GRXS16 Bifunctional monothiol glutaredoxin-S16, chloroplastic in Arabidopsis thaliana

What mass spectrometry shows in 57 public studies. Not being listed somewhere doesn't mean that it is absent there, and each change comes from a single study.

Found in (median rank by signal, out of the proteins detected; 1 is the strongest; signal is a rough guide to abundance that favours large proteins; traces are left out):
- whole plant	#980 of 4600 (5 studies, 620 to 1500)
- rosette	#870 of 3100 (4 studies, 570 to 1200)
- seedling	#1000 of 3800 (19 studies, middle half 730 to 1300)
- leaf	#910 of 2600 (14 studies, middle half 810 to 970)
- seed	#1500 of 4600 (2 studies, 860 to 2100)
- seedling (Arabidopsis thaliana with Actinacidiphila cocklensis)	#1200 of 2400 (1 study)
- seedling (Arabidopsis thaliana with Actinacidiphila bryophytorum)	#1200 of 2400 (1 study)
- shoot	#1700 of 4400 (5 studies, 550 to 2600)
- dry seed	#1600 of 2800 (1 study)
- cultured cells	#1800 of 3500 (1 study)
- leaf epidermis (Arabidopsis thaliana with Fusarium graminearum)	#2100 of 3600 (1 study)
- leaf epidermis	#2200 of 3700 (1 study)
- cell suspension culture	#3200 of 4800 (1 study)
- root	#4200 of 7300 (2 studies, 3900 to 4500)

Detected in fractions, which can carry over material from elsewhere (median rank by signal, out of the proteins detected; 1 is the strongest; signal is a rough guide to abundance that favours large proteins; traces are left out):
- leaf, chloroplasts	#390 of 1400 (1 study)
- chloroplasts	#890 of 3700 (1 study)
- cell suspension culture, soluble fraction	#1400 of 6000 (1 study)
- seed, monosomes	#1500 of 6300 (1 study)

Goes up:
- clpc1 mutant vs wild type — seedlings of Arabidopsis thaliana Col-0 — 1.5× (n=3)
- 24 h white light vs 0 h (etiolated) — whole seedlings of Arabidopsis thaliana Col-0 grown 3 days in the dark — 2.2× (n=3)
- 48 h white light vs 0 h (etiolated) — whole seedlings of Arabidopsis thaliana Col-0 grown 3 days in the dark — 2.2× (n=3)
- 72 h white light vs 0 h (etiolated) — whole seedlings of Arabidopsis thaliana Col-0 grown 3 days in the dark — 1.6× (n=3)
- bpg2-2 mutant vs wild type — 3-day-old Arabidopsis thaliana seedlings — 1.8× (n=3)
- light-grown vs dark-grown — Arabidopsis thaliana cell suspension cultures — 1.7× (n=4)

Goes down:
- lincomycin vs untreated, in Col-0 — 6-day-old Arabidopsis thaliana Col-0 seedlings — 2.3× (n=3)
- lincomycin vs untreated, in gun1-102 mutant — 6-day-old Arabidopsis thaliana gun1-102 mutant seedlings — 2.6× (n=3)
- nitrogen starvation vs control with nitrogen — Arabidopsis thaliana Col-0 plants — 1.9× (n=4)
- nitrogen starvation vs control with nitrogen, in atg5 knockout — Arabidopsis thaliana plants — 1.8× (n=4)
- nitrogen starvation vs control with nitrogen, in atg7 knockout — Arabidopsis thaliana plants — 1.6× (n=4)

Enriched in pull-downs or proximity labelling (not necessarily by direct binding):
- GFP-FREE1 pull-down vs GFP alone — anti-GFP pull-downs from Arabidopsis thaliana seedlings — quantified only in GFP-FREE1 (n=3)
- TurboID-ROP6 pull-down vs TurboID-YFP alone, both IAA-treated — streptavidin pull-downs from 7-day-old Arabidopsis thaliana seedlings expressing TurboID-Venus-ROP6 vs streptavidin pull-downs from 7-day-old Arabidopsis thaliana seedlings expressing TurboID-YFP — 3.8× (n=3)